# NVIE_003120 – CoA-binding protein, Nitrososphaera viennensis

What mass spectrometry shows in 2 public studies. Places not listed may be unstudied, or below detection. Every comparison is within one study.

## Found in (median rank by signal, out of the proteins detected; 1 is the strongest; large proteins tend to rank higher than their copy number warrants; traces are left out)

* cultured cells: #32 of 1100 (2 studies, 22 to 43)

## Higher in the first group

* Nitrososphaera viennensis strain EN76 cultures | 0.1 mM vs 2 mM inorganic carbon, with catalase | 1.6x (n=9)
* Nitrososphaera viennensis strain EN76 cultures | 0 mM vs 0.25 mM inorganic carbon, with pyruvate | 1.6x (n=5)